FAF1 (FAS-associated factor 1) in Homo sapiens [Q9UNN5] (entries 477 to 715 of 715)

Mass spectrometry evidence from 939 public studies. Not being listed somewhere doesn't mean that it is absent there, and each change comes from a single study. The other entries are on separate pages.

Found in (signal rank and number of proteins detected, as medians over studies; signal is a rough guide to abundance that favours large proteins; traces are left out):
  KURAMOCHI cells — no. 2700 of 5100 (1 study)
  SK-N-BE(2)-C cells — no. 2600 of 4700 (1 study)
  neurons — no. 2900 of 5800 (1 study)
  tonsil — no. 2700 of 5000 (1 study)
  coronary artery endothelial cells — no. 2600 of 4700 (3 studies, 2000 to 2700)
  CD4+CCR6+ T cells — no. 2700 of 5000 (1 study)
  SQ20B cells — no. 2200 of 3200 (1 study)
  urothelial tumoroids — no. 2400 of 3800 (1 study)
  exocrine pancreas parenchyma — no. 3000 of 5900 (1 study)
  metastatic pancreatic ductal adenocarcinoma tumor — no. 3200 of 7000 (1 study)
  CD34+ bone marrow cells — no. 2500 of 4100 (1 study)
  SW48 cells — no. 2300 of 3400 (1 study)
  blood neutrophils — no. 2600 of 4300 (5 studies, 2300 to 2900)
  frontal cortex — no. 2900 of 5500 (2 studies, 2400 to 3400)
  perirhinal cortex — no. 2700 of 4900 (1 study)
  pheochromocytoma cells — no. 2400 of 3600 (1 study)
  OE33 cells — no. 2900 of 5500 (1 study)
  valve interstitial cells — no. 3500 of 7600 (1 study)
  KGN cells — no. 2500 of 4100 (1 study)
  germinal vesicle oocytes — no. 3100 of 6000 (1 study)
  patient-derived glioblastoma cells — no. 2600 of 4100 (1 study)
  RPE1 cells — no. 2900 of 5100 (2 studies, 2600 to 3200)
  pluripotent stem cells — no. 3000 of 5600 (1 study)
  A549 cells (Homo sapiens with Human adenovirus C serotype 5) — no. 3000 of 5600 (1 study)
  intestinal epithelial cell monolayers — no. 3000 of 5500 (1 study)
  liver — no. 3100 of 5800 (6 studies, 2500 to 4300)
  NLF cells — no. 2400 of 3600 (1 study)
  cardiac endothelial cells — no. 3700 of 8400 (1 study)
  BeWo b30 cells — no. 2600 of 4000 (1 study)
  iPSC-derived midbrain dopaminergic neurons — no. 3400 of 6800 (2 studies, 2900 to 3800)
  brain microvascular endothelial cells — no. 2900 of 4900 (5 studies, 2000 to 3000)
  ovarian carcinoma — no. 2700 of 4400 (1 study)
  retinal pigment epithelium — no. 3500 of 7100 (1 study)
  liver spheroids — no. 3200 of 5900 (1 study)
  colon mucosa — no. 2700 of 4200 (1 study)
  iPSC-derived cardiomyocytes — no. 3300 of 6500 (3 studies, 3300 to 3700)
  KYSE-270 cells — no. 3800 of 8300 (1 study)
  kidney — no. 3100 of 5400 (2 studies, 2700 to 3400)
  hippocampal graft (Homo sapiens with Mus musculus) — no. 3600 of 7600 (1 study)
  mesenchymal stem cells — no. 3500 of 6900 (2 studies, 3000 to 3900)
  Mast97 cells — no. 3900 of 8700 (1 study)
  left atrium — no. 3000 of 5300 (1 study)
  iPSC-derived endothelial cells — no. 3400 of 6700 (1 study)
  N/TERT keratinocytes — no. 2900 of 4700 (1 study)
  colorectal tumor — no. 3800 of 8000 (2 studies, 3600 to 4000)
  stem cell-derived islets — no. 2900 of 4700 (1 study)
  NBL-S cells — no. 2600 of 3900 (1 study)
  bronchial epithelial cells (Homo sapiens with Severe acute respiratory syndrome-related coronavirus) — no. 3100 of 5400 (1 study)
  monocyte-derived mature dendritic cells (Homo sapiens with Human alphaherpesvirus 2) — no. 2600 of 3800 (1 study)
  temporal lobe — no. 2600 of 3800 (1 study)
  SU.86.86 cells — no. 3800 of 7900 (1 study)
  kidney tubulointerstitium — no. 3500 of 6800 (1 study)
  iPSC-derived myoblasts — no. 3200 of 5700 (1 study)
  naive T cells — no. 3200 of 5400 (1 study)
  endometrium — no. 2700 of 4000 (1 study)
  pancreatic tumor — no. 3900 of 8200 (2 studies, 3700 to 4100)
  colon — no. 2900 of 4600 (4 studies, 2700 to 3200)
  dental pulp stem cells — no. 2900 of 4400 (1 study)
  PC-3 cells — no. 3800 of 7500 (3 studies, 3700 to 3800)
  synovial fibroblasts — no. 3400 of 6000 (1 study)
  vertebra bone marrow — no. 3200 of 5400 (1 study)
  brainstem — no. 2800 of 4000 (1 study)
  dentate gyrus — no. 3000 of 4900 (1 study)
  entorhinal cortex — no. 3000 of 4800 (1 study)
  liver metastasis — no. 3700 of 7000 (1 study)
  endothelial cells — no. 2900 of 4300 (1 study)
  umbilical vein endothelial cells — no. 3400 of 5900 (2 studies, 3300 to 3500)
  OV231 cells — no. 3800 of 7200 (1 study)
  NIH:OVCAR-3 cells — no. 3100 of 4900 (1 study)
  monocyte-derived macrophages — no. 3400 of 5900 (3 studies, 3100 to 3900)
  hepatic stellate cells — no. 3600 of 6400 (1 study)
  RH36 cells — no. 2900 of 4300 (1 study)
  proximal tubular epithelial cells — no. 3600 of 6400 (1 study)
  SK-N-SH cells (Homo sapiens with Severe acute respiratory syndrome coronavirus 2) — no. 3100 of 4600 (1 study)
  jejunal enterocytes — no. 3600 of 6200 (1 study)
  organotypic epidermis — no. 3800 of 6700 (1 study)
  H9 embryonic stem cells — no. 3100 of 4600 (1 study)
  A549 cells (Homo sapiens with Influenza B virus) — no. 3400 of 5300 (1 study)
  bronchial epithelial cells (Homo sapiens with Severe acute respiratory syndrome coronavirus 2) — no. 3400 of 5400 (1 study)
  SCaBER cells — no. 3400 of 5400 (1 study)
  bone marrow mesenchymal stromal cells — no. 3600 of 5800 (1 study)
  KM12 cells — no. 3800 of 6700 (1 study)
  adrenal gland — no. 3900 of 6900 (2 studies, 3500 to 4300)
  kidney tubules — no. 3300 of 5000 (1 study)
  skin organoid epidermis — no. 3900 of 7100 (1 study)
  MAST109 cells — no. 4400 of 8700 (1 study)
  myotubes — no. 3300 of 4800 (1 study)
  OPM-2 cells — no. 4300 of 8100 (1 study)
  interventricular septum — no. 3600 of 5400 (1 study)
  bronchial epithelial cells — no. 3600 of 5500 (1 study)
  2-cell embryo — no. 3800 of 6100 (1 study)
  low-grade serous ovarian carcinoma cell lines — no. 3600 of 5500 (1 study)
  granulosa cells — no. 3800 of 5700 (1 study)
  VL-17A cells — no. 4000 of 6100 (1 study)
  head and neck squamous cell carcinoma tumor — no. 4900 of 9200 (1 study)
  pleura — no. 3800 of 5500 (1 study)
  induced hepatocytes — no. 4000 of 5900 (1 study)
  microglia — no. 4500 of 7200 (1 study)
  lung tumor — no. 4400 of 6800 (2 studies, 4300 to 4500)
  lentoid bodies — no. 4900 of 8700 (1 study)
  intestinal organoid monolayers (Homo sapiens with microbial community) — no. 4200 of 6300 (1 study)
  N/TERT-1 keratinocytes — no. 4500 of 6900 (1 study)
  iPSC-derived cardiac cells — no. 4700 of 6800 (1 study)

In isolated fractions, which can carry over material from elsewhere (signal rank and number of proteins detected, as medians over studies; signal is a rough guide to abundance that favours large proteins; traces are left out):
  fibroblasts, cytosol — no. 660 of 6100 (1 study)
  fibroblasts, cytosol (Homo sapiens with Murine respirovirus) — no. 660 of 5900 (1 study)
  K562 cells, lysosomal insoluble fraction — no. 610 of 3600 (1 study)
  K562 cells, NP-40-soluble fraction — no. 770 of 5400 (1 study)
  HBEC34-KT cells, culture medium — no. 820 of 5000 (1 study)
  HEK293F cells, cytosol — no. 730 of 2900 (1 study)
  HEK293 cells, cytosol — no. 850 of 3500 (1 study)
  H1299 cells, nuclear inclusions — no. 840 of 3300 (1 study)
  HEK293F cells, cytoplasm — no. 1200 of 5700 (1 study)
  HEK293T cells, microsomes — no. 1200 of 5600 (1 study)
  Huh7 cells, cytoplasm — no. 1300 of 5700 (1 study)
  lung cancer cell lines, culture medium — no. 1200 of 4100 (1 study)
  pancreatic cancer cell lines, culture medium — no. 1200 of 4100 (1 study)
  Jurkat cells, extracellular vesicles — no. 1400 of 4600 (1 study)
  NGP cells, plasma membrane — no. 1600 of 5500 (1 study)

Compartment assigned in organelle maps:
  cytosol (UniProt gives nucleus) — U2OS cells, Flp-In 293 cells, SGBS adipocytes, THP-1 cells, CFBE41o- cells, A549 cells

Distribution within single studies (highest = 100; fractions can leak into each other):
  HCC70 cells 100, SK-BR-3 cells 100, HCC1937 cells 81, HCC1187 cells 81, down to LCC2 cells 40
  liver sinusoidal endothelial cells 100, hepatic stellate cells 29, Kupffer cells 20
  HEL92.1.7 cells 100, UT-7 cells 78, Mono-Mac-6 cells 73, MM1 cells 72, down to SIG-M5 cells 35
  A375 cells 100, RPMI-7951 cells 90, SK-MEL-1 cells 59, SH-4 cells 55, down to SK-MEL-3 cells 27
  COR-L24 cells 100, TT cells 93, KYSE-270 cells 21, SU.86.86 cells 20
  Jurkat cells 100, HEK293T cells 62, CAL-33 cells 58, SK-N-AS cells 41
  K562 cells 100, Jurkat cells 56, SK-MEL-147 cells 54, BLM cells 51, down to MCF7 cells 33
  AsPC-1 cells 100, PANC-1 cells 78, Panc 10.05 cells 70, HPAC cells 60, down to MIA PaCa-2 cells 37
  Jurkat cells 100, K562 cells 65, A549 cells 49, HEK293 cells 36, down to MCF7 cells 7
  JHOC-5 cells 100, OVSAHO cells 78, ES-2 cells 75, CaOV3 cells 65, down to NIH:OVCAR-3 cells 32
  fractions of neural stem cells: cytosol 100, whole 87, nucleus 26
  fractions of HEK293T cells: whole 100, microsomes 57, REEP5-positive ER membrane vesicles 34
  fractions of HEK293T cells: whole 100, microsomes 52, SEC61b-positive ER membrane vesicles 27

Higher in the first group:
  EBV infection (4 days) vs uninfected — primary B cells isolated from human peripheral blood and cultured — 1.4x (n=3)
  EBV infection (7 days) vs uninfected — primary B cells isolated from human peripheral blood and cultured — 1.6x (n=3)
  EBV infection (14 days) vs uninfected — primary B cells isolated from human peripheral blood and cultured — 1.6x (n=3)
  EBV infection (28 days) vs uninfected — primary B cells isolated from human peripheral blood and cultured — 1.7x (n=3)
  SARS-CoV infection vs mock, both vehicle-treated — primary normal human bronchial epithelial cells (NHBE) grown in culture — 1.5x (n=6)
  BT-549 triple-negative breast cancer cells vs non-tumorigenic MCF-10A cells — human BT-549 breast cancer cells vs human MCF-10A breast epithelial cells — 6.9x (n=9)
  SARS-CoV-2 infection (24 h) vs mock — human Calu-3 cells — 1.8x (n=3)
  17-AAG vs DMSO, in wild-type cells — human cultured cell line — 5.9x (n=3)
  5 µM FRB44 vs untreated — patient-derived GNS166 glioma stem cells cultured as adherent neural stem cell cultures — 1.6x (n=4)
  5 µM FRB56 vs untreated — patient-derived GNS166 glioma stem cells cultured as adherent neural stem cell cultures — 1.5x (n=4)
  9 days of differentiation vs undifferentiated iPSCs — human iPSC-derived NGN2-induced glial-free excitatory neurons (igNeurons) differentiated from iPSCs — 1.7x (n=3)
  day 40 neurons vs undifferentiated iPSCs — human iPSC-derived NGN2-induced glial-free excitatory neurons (igNeurons) differentiated from iPSCs — 2.1x (n=3)
  JC polyomavirus infection (day 28) vs mock infection — small extracellular vesicles from the supernatant of human iPSC-derived astrocytes — 2.2x (n=4)
  hepatocellular carcinoma tumor vs adjacent non-tumor tissue — liver tissue from patients with hepatocellular carcinoma — 2.4x (n=124)
  MALAT1 knockdown vs negative control — human LM3 hepatocellular carcinoma cells — 1.9x (n=3)
  large cell neuroendocrine carcinoma vs adenocarcinoma — early-stage non-small cell lung cancer tumours — 1.3x (n=10)
  FGF4 (24 h) vs control — human MCF-7 breast cancer cells — quantified only in FGF4 24 h (n=3)
  MDA-MB-231 triple-negative breast cancer cells vs non-tumorigenic MCF-10A cells — human MDA-MB-231 breast cancer cells vs human MCF-10A breast epithelial cells — 6.3x (n=9)
  radioresistant vs parental (radiosensitive) — human MDA-MB-231 triple-negative breast cancer cells — 2x (n=3)
  STAU1 knockdown vs control — human RD embryonal rhabdomyosarcoma cells — 1.9x (n=3)
  erythrocytes vs circulating reticulocytes — human erythrocytes isolated from peripheral blood vs human circulating reticulocytes isolated from peripheral blood — 1.9x (n=4)
  48 h after enzymatic dissociation vs undissociated monolayer — human induced pluripotent stem cell-derived retinal pigment epithelium monolayers — 1.3x (n=3)
  TNF plus cycloheximide (4 h) vs before treatment — culture supernatant of human THP-1 cells — 8.4x (n=4)
  TNF plus cycloheximide (24 h) vs before treatment — culture supernatant of human THP-1 cells — 18x (n=4)

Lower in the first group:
  6 Gy irradiation (48 h) vs untreated, in PBRM1 knockout cells — human 1BR3-hTERT immortalized fibroblasts — 1.3x (n=2)
  term vs second trimester gestation — extracellular vesicles isolated from human amniotic fluid — 1.8x (n=6)
  osteogenic induction for 14 days vs growth medium (day 0), control shRNA cells — human ASC/TERT1 adipose-derived mesenchymal stem cells carrying a control shRNA vector — 1.5x (n=3)
  c9+FTLD-TDP vs healthy control — brain tissue from human donors — 1.9x (n=10)
  STM METTL3 inhibitor vs DMSO — cultured human cells — 1.3x (n=4)
  Alzheimer's disease (Braak 4-6) vs non-demented controls (Braak 0-3) — frontal cortex tissue homogenates from human donors — 1.7x (n=30)
  cPDS vs untreated — human HEK293T cells — 1.7x (n=5)
  narciclasine (24 h) vs DMSO — human HMC3 microglial cells — 1.8x (n=3)
  Torin2 (24 h) vs DMSO — human HMC3 microglial cells — 2x (n=3)
  ionizing radiation-induced senescence vs proliferating cells — human hTERT RPE-1 retinal pigment epithelial cells — 1.7x (n=4)
  day 7 of neuronal differentiation vs undifferentiated iPSCs — human KOLF2.1J iPSCs differentiated into neurons in culture — 1.7x (n=5)
  day 5 vs day 0 of doxycycline-induced NGN3 differentiation — human NGN3-inducible iPSC-derived neurons (NGN3m line) differentiated in culture — 1.7x (n=3)
  day 7 of differentiation vs day 0 iPSCs — human Ff-I01 iPSCs differentiated into hepatocyte-like cells in 2D culture — 1.7x (n=3)
  day 9 of differentiation vs day 0 iPSCs — human Ff-I01 iPSCs differentiated into hepatocyte-like cells in 2D culture — 1.6x (n=3)
  day 11 of differentiation vs day 0 iPSCs — human Ff-I01 iPSCs differentiated into hepatocyte-like cells in 2D culture — 2.2x (n=3)
  day 13 of differentiation vs day 0 iPSCs — human Ff-I01 iPSCs differentiated into hepatocyte-like cells in 2D culture — 3x (n=3); this study has 2 more such comparisons
  basal-out suspension culture vs Matrigel culture, both in differentiation medium for 6 days — human jejunal enteroids derived from adult stem cells — 1.7x (n=4)
  apical-out suspension culture vs Matrigel culture, both in differentiation medium for 6 days — human jejunal enteroids derived from adult stem cells — 2.8x (n=4)
  imatinib-resistant ImR vs parental K562, both drug-free — human K562 chronic myeloid leukemia cells and their imatinib-resistant derivative ImR — 1.4x (n=4)
  palbociclib (7 days) vs DMSO, in serum-containing medium — human MDA-MB-231 breast cancer cells — 1.7x (n=2)
  palbociclib (7 days) vs DMSO, serum-free medium for the last 24 h — human MDA-MB-231 breast cancer cells — 1.6x (n=3)
  day 10 vs day 1 of differentiation, with IGF1 — primary human myotubes differentiated in culture from skeletal muscle myoblasts in serum-free medium — 1.7x (n=4)
  day 59 duct-like organoids vs day 13 pancreatic progenitors — pancreatic cells differentiated in vitro from human embryonic stem cell line HUES8 — 1.4x (n=3)
  500 nM brequinar (7 days) vs DMSO — human PaTu-8902 pancreatic cancer cells — 1.4x (n=3)
  PC3 prostate cancer cells vs benign RWPE-1 cells, both in MEM — human PC3 prostate cancer cells vs human RWPE-1 benign prostate epithelial cells — 3.3x (n=3)
  day 18 vs day 0 of neuronal induction, 3D culture — human ReNcell neural stem cells differentiated into neurons — 1.4x (n=2)
  CTCF degradation by IAA (24 h) vs untreated — human SEM B-cell acute lymphoblastic leukemia cells carrying an auxin-inducible degron on CTCF — 1.3x (n=3)
  CTCF degradation by IAA (48 h) vs untreated — human SEM B-cell acute lymphoblastic leukemia cells carrying an auxin-inducible degron on CTCF — 1.4x (n=3)
  retinoic acid in 10% FBS for 6 days vs undifferentiated — human SH-SY5Y neuroblastoma cells — 1.7x (n=3)
  retinoic acid then retinoic acid plus TPA in 10% FBS for 6 days vs undifferentiated — human SH-SY5Y neuroblastoma cells — 1.5x (n=3)
  FB23-2 (8 µM, 24 h) vs DMSO — patient-derived SU-DIPGXIII diffuse midline glioma cells — quantified only in DMSO control (n=3)
  PMA-differentiated M0 macrophages vs undifferentiated THP-1 monocytes — PMA-differentiated human THP-1 macrophages vs human THP-1 cells — 2.5x (n=3)
  TBXT-inhibiting DARPin D4 vs control DARPin E3_5, both with non-targeting sgRNA — human UM-Chor1 chordoma cells expressing Cas9 — 1.8x (n=3)
  aging vs control — human WI-38 fibroblast cells — 2.4x

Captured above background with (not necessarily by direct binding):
  PLK1-3HA pull-down vs control pull-down — anti-HA pull-downs from human cultured cells arrested in mitosis with nocodazole and treated with BI-2536 — 33x (n=6)
  SH-SZT2 pull-down (starved) vs SH-GFP pull-down — anti-Strep pull-downs from human HEK293 Flp-In T-REx cells inducibly expressing SH-tagged bait — quantified only in SZT2 starved (n=6)
  APEX2-CFTR WT pull-down vs non-transfected cells — streptavidin pull-downs of biotinylated proteins from human HEK293 cells — quantified only in APEX2-CFTR WT (n=3)
  mature ISG15 bait vs eDHFR bait, both with interferon-α for 24 h — anti-FLAG Virotrap particle pull-downs from human HEK293T cells — 13x (n=4)
  non-conjugatable ISG15 bait vs eDHFR bait, both with interferon-α for 24 h — anti-FLAG Virotrap particle pull-downs from human HEK293T cells — 9.9x (n=4)
  ISG15 precursor bait vs eDHFR bait, both with interferon-α for 24 h — anti-FLAG Virotrap particle pull-downs from human HEK293T cells — 10x (n=4)
  Strep-tagged ubiquitin pull-down vs empty beads — Strep-Tactin pull-downs from human HEK293T whole cell extract — quantified only in Ub wild type (n=3)
  UBXN6 full-length pull-down vs eDHFR control — Virotrap particle anti-FLAG pull-downs from human HEK293T cells — quantified only in UBXN6 full-length (n=3)
  ZFAND1 N-terminal proteoform pull-down vs eDHFR control — Virotrap particle anti-FLAG pull-downs from human HEK293T cells — quantified only in ZFAND1 proteoform (n=3)
  SunTag-tagged PFN1 C71G vs untagged PFN1 C71G — streptavidin pull-downs from methanol-fixed human HEK293T cells expressing profilin 1 variants, labelled in trans with antibody-APEX2 — 4.6x (n=3)
  SunTag-tagged PFN1 M114T vs untagged PFN1 M114T — streptavidin pull-downs from methanol-fixed human HEK293T cells expressing profilin 1 variants, labelled in trans with antibody-APEX2 — 4.5x (n=3)
  SunTag-tagged PFN1 G118V vs untagged PFN1 G118V — streptavidin pull-downs from methanol-fixed human HEK293T cells expressing profilin 1 variants, labelled in trans with antibody-APEX2 — 57x (n=3)
  MCP-HSF1-BEL1 pull-down vs unfused MCP pull-down — anti-FLAG pull-downs from human HEK293T cells expressing dCas9 and a CXCR4-targeting gRNA — quantified only in HSF1-BEL1 (n=4)
  EV RNA-tagged pull-down vs control, 3 h co-incubation — RNA-binding protein pull-downs from human Jurkat T cells co-incubated with EVs from RBE cells — quantified only in EV RNA 3 h (n=3)
  EV RNA-tagged pull-down vs control, 5 h co-incubation — RNA-binding protein pull-downs from human Jurkat T cells co-incubated with EVs from RBE cells — quantified only in EV RNA 5 h (n=3)
  RNF4-TULIP2 pull-down vs RNF4-TULIP2-ΔGG pull-down — Ni-NTA pull-downs of RNF4-TULIP2 constructs from human U2OS cells — quantified only in RNF4-TULIP2 (n=2)
  CGGBP1 immunoprecipitation vs control IgG immunoprecipitation — anti-CGGBP1 immunoprecipitation from human U-2OS osteosarcoma cells — 4.9x (n=3)

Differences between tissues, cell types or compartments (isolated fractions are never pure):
  density fraction 4 (endo-lysosomal-enriched EVs) vs fraction 1 (plasma membrane-enriched EVs) — extracellular vesicles isolated by density gradient from postmortem brain tissue of individuals with Alzheimer's disease — 1.8x lower (n=8)
  nucleus vs cytosol, resting cells — Homo sapiens CD4+ T cells — 3.9x lower (n=3)
  membrane/organelle fraction vs cytosol, resting cells — Homo sapiens CD4+ T cells — 2.5x lower (n=3)
  isolated cerebral vessels vs bulk cortical tissue — cortical brain tissue of healthy adult humans — 4.6x lower (n=4)
  nucleus vs cytoplasm in mock-infected cells — Homo sapiens cultured cells — 9.7x lower (n=4)
  foreskin fibroblasts vs HS980 embryonic stem cells — Homo sapiens — 1.4x higher (n=3)
  nuclear vs cytoplasmic fraction, mock-infected — Homo sapiens foreskin fibroblasts — 1.7x lower (n=3)
  immortalized HCMEC/D3 cells vs primary HBMVEC — Homo sapiens — 1.6x higher (n=3)
  nuclear fraction vs cytoplasmic fraction — Homo sapiens HEK293F cells — 2.8x lower (n=4)
  microsomes vs cell lysate — human HEK293T cells expressing cleavable epitope-tagged REEP5 — 1.8x lower (n=3)
  microsomes vs cell lysate — human HEK293T cells expressing cleavable epitope-tagged SEC61b — 1.9x lower (n=3)
  HLE cells vs PH5CH hepatocytes — Homo sapiens — 2.4x higher (n=3)
  HT-29 cells vs iPSCs — Homo sapiens — 1.5x higher (n=3)
  Huh-7 Lunet hepatoma cells vs HEK293 cells — Homo sapiens — 1.7x lower (n=4)
  HUVECs vs iPSCs — Homo sapiens — 2x lower (n=3)
  hiPS cells vs HEK293 cells, both carrying inducible KRAB-dCas9 — Homo sapiens — 4x lower (n=3)
  neurites vs somata, wild-type ZNF804A — Homo sapiens iPSC-derived cortical neurons — 1.8x higher (n=5)
  KURAMOCHI vs OVSAHO cells — Homo sapiens — 1.7x lower (n=6)
  KURAMOCHI vs CAOV3 cells — Homo sapiens — 1.5x lower (n=6)
  nucleus vs whole cell input — human neural stem cells — 3.2x lower (n=4)
  nucleus vs cytosol — human neural stem cells — 3.9x lower (n=4)
  RKO cells vs iPSCs — Homo sapiens — 1.5x higher (n=3)

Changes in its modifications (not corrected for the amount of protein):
  K637 ubiquitination (GlyGly-Lys) (Q9UNN5): SARS-CoV-2 infection (24 h) vs mock — human A549-ACE2 cells — quantified only in SARS-CoV-2 24 h (n=4)
  S270 phosphorylation (Q9UNN5): vvDD-IL2 vaccinia virus infection vs mock — human PANC-1 pancreatic carcinoma cells — 1.3x lower (n=4)
  S320 phosphorylation (Q9UNN5): 4 days vs 0 min of differentiation — human pluripotent stem cells differentiating into cerebral organoids — 1.3x higher (n=4)
  S320 phosphorylation (Q9UNN5): 8 days vs 0 min of differentiation — human pluripotent stem cells differentiating into cerebral organoids — 1.5x higher (n=4)
  S422 phosphorylation (B1ANM7): 18 nM carfilzomib (24 h) vs DMSO — human MM.1S multiple myeloma cells — 8.8x higher (n=3)
  S582 phosphorylation (Q9UNN5): activation for 18 h vs unstimulated — human Jurkat T cells — 1.5x higher (n=3)
  S582 phosphorylation (Q9UNN5): PIM3 overexpression vs control — human liver cancer cells — 2x higher (n=3)
  S582 phosphorylation (Q9UNN5): DYRK1B-SFB overexpression (doxycycline, 36 h) vs DYRK1B control line — human RPE1 epithelial cells — 1.4x lower (n=2)
  S582 phosphorylation (Q9UNN5): 4 days vs 0 min of differentiation — human pluripotent stem cells differentiating into cerebral organoids — 1.5x lower (n=4)
  S582 phosphorylation (Q9UNN5): 8 days vs 0 min of differentiation — human pluripotent stem cells differentiating into cerebral organoids — 1.5x lower (n=4)